Title: LSM4 (U6 snRNA-associated Sm-like protein LSm4) in Plasmodium falciparum

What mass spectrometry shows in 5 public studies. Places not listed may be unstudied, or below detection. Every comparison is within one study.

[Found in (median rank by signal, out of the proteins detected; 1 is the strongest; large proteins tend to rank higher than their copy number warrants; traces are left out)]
* asexual blood stage (Plasmodium falciparum with Homo sapiens): rank 800 of 5900 (1 study)
* ookinetes: rank 450 of 1400 (1 study)
* cultured cells: rank 1000 of 3800 (2 studies, 830 to 1200)
* gametocytes: rank 2900 of 4300 (1 study)

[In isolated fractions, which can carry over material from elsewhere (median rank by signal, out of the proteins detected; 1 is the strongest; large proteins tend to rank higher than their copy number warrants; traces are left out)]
* gametocytes, 35-45% sucrose fraction: rank 490 of 1700 (1 study)